LysRS (Lysine--tRNA ligase) in Drosophila melanogaster [Q9W327]

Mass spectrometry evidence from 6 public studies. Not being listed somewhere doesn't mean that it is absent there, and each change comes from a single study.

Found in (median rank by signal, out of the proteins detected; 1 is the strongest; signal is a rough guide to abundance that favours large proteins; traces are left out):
• prepupa — #1000 of 6900 (1 study)
• flight muscle — #630 of 2200 (1 study)
• larva — #980 of 5100 (2 studies, 900 to 1100)
• head — #1800 of 5100 (2 studies, 1500 to 2000)

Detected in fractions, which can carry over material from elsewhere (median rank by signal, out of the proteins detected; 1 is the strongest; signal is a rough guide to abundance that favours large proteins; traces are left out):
• Kc167 cells, nucleus — #840 of 3600 (1 study)